Escherichia coli Protease 4 (sppA)

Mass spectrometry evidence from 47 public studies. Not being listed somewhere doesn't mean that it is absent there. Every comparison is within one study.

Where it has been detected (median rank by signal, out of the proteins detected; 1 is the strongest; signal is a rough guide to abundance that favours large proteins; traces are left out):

- cultured cells (Escherichia coli with Piromyces finnis) — no. 740 of 1600 (1 study)
- cultured cells (Escherichia coli with Escherichia virus T7) — no. 980 of 2700 (1 study)
- cultured cells — no. 900 of 1900 (36 studies, middle half 780 to 1100)
- biofilm — no. 1200 of 2100 (2 studies, 1000 to 1500)

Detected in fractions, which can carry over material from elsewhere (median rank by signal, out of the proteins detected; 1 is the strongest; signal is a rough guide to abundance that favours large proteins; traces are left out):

- cultured cells, membrane vesicles, gradient fraction 4 — no. 97 of 2000 (1 study)
- cultured cells, membrane vesicles, gradient fraction 5 — no. 110 of 2000 (1 study)
- cultured cells, membrane vesicles, gradient fraction 3 — no. 110 of 1600 (1 study)
- cultured cells, membrane vesicles, gradient fraction 6 — no. 130 of 2000 (1 study)
- cultured cells, membrane vesicles, gradient fraction 7 — no. 160 of 2000 (1 study)
- cultured cells, membranes — no. 180 of 2000 (1 study)
- cultured cells, membrane vesicles, gradient fraction 8 — no. 220 of 2000 (1 study)
- cultured cells, outer membrane — no. 100 of 400 (1 study)
- cultured cells, membrane vesicles, gradient fraction 11 — no. 230 of 1900 (1 study)
- cultured cells, membrane vesicles — no. 220 of 1500 (1 study)
- cultured cells, protein aggregates — no. 340 of 2400 (1 study)
- cultured cells, insoluble fraction — no. 470 of 2000 (2 studies, 430 to 510)

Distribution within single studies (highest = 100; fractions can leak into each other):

- fractions of cultured cells: membrane vesicles, gradient fraction 4 100, membrane vesicles, gradient fraction 3 84, membrane vesicles, gradient fraction 5 83, membrane vesicles, gradient fraction 6 69, down to membrane vesicles 43
- fractions of cultured cells: Tris/Triton X-100-soluble fraction 100, Tris/SDS-soluble fraction 55

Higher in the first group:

- TMN-selected variant TMN_2 vs parental strain, both water controls — biofilms of Escherichia coli variant TMN_2 derived from strain Ec1655 vs biofilms of Escherichia coli strain Ec1655 — 2.2x (n=4)
- periplasmic hGH production (Hbp signal peptide) vs empty vector — Escherichia coli W3110 Δrha cells carrying a rhamnose-inducible expression vector, grown in LB — 1.8x (n=3)
- 90 min outgrowth vs stationary phase (0 min) — Escherichia coli K-12 cells growing in LB — 2.5x (n=2)
- nitroxoline-resistant mutant M1 vs wild type — Escherichia coli ATCC 25922 grown to early stationary phase in Mueller-Hinton broth — 2.7x (n=4)
- EPEC-0 infection (2 h) vs uninfected — human SNU-C5 colorectal cancer cells — 4.3x (n=2)
- EPEC-1 infection (2 h) vs uninfected — human SNU-C5 colorectal cancer cells — 18x (n=2)
- EPEC-2 infection (2 h) vs uninfected — human SNU-C5 colorectal cancer cells — 15x (n=2)
- EPEC-1 TirAA infection (2 h) vs uninfected — human SNU-C5 colorectal cancer cells — 23x (n=2)

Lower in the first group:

- editing-deficient IleRS vs wild-type IleRS, both with clpB deletion and valine added — Escherichia coli K-12 cells — 1.6x (n=4)
- valine added vs no addition, editing-deficient IleRS with clpB deletion — Escherichia coli K-12 cells — 1.6x (n=4)
- exponential phase vs lag phase — OOPS interphase (protein-RNA adducts) from UV-cross-linked Escherichia coli K-12 DH5α cells grown in M9LB medium — 1.3x (n=3)
- stationary phase (22 h) vs exponential phase (3 h) — Escherichia coli BLR(DE3) cells grown in Luria Bertani broth — 4.9x (n=5)
- Resc4 expression vs natural metC expression — soluble fraction of E. coli delta metC cells grown in minimal medium to stationary phase — 1.8x (n=3)

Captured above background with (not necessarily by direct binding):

- Cysto-33 probe pull-down vs DMSO control — Escherichia coli M6 mutant cells — 4.3x (n=4)
- DXPS-ABP 1 adduct pull-down vs biotin control — pull-downs from Escherichia coli MG1655 lysate with immobilized DXPS-ABP 1 adducts — 2.3x (n=3, technical repeats)

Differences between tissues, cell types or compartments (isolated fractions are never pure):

- Tris/Triton X-100-soluble fraction vs Tris-soluble fraction — Escherichia coli K-12 MG1655 cells grown in LB to early stationary phase — quantified only in Triton-soluble (n=3)
- Tris/SDS-soluble fraction vs Tris-soluble fraction — Escherichia coli K-12 MG1655 cells grown in LB to early stationary phase — quantified only in SDS-soluble (n=3)